**Arabidopsis thaliana At1g18660 – (thale cress) hypothetical protein**

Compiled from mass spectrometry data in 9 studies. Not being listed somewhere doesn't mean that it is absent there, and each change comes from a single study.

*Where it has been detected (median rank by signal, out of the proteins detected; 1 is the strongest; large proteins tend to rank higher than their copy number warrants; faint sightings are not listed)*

- seedling  rank 2400 of 4700 (3 studies, 2000 to 4000)

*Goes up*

- leaves of 28-day-old Arabidopsis thaliana plants; pNHP1 line vs wild type: 2-fold (n=3)
- leaves of 28-day-old Arabidopsis thaliana plants; pNHP2 line vs wild type: 2.5-fold (n=3)

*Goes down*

- Arabidopsis thaliana Col-0 plants; carbon starvation vs control with carbon: 2.4-fold (n=4)

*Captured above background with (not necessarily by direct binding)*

- streptavidin-enriched biotinylated proteins from aerial parts of estradiol-induced transgenic Arabidopsis thaliana plants; MKK1-TurboID pull-down vs TurboID alone: quantified only in MKK1-TurboID (n=3)
- streptavidin-enriched biotinylated proteins from aerial parts of estradiol-induced transgenic Arabidopsis thaliana plants; MKK2-TurboID pull-down vs TurboID alone: quantified only in MKK2-TurboID (n=3)
- streptavidin pull-downs from biotin-treated 7-day-old Arabidopsis thaliana seedlings; GBPL3-TurboID-3HA pull-down vs wild-type control pull-down: quantified only in GBPL3 bait (n=2)
- anti-GFP pull-downs from Arabidopsis thaliana seedlings; GFP-AGO1 pull-down vs Col-0 (no GFP) control pull-down, both after 1 h at 37°C: quantified only in GFP-AGO1 bait (n=4)
- streptavidin pull-downs of biotinylated proteins from 4-day-old Arabidopsis thaliana seedlings; PNET1-TurboID pull-down vs wild type: quantified only in PNET1-TurboID (n=2)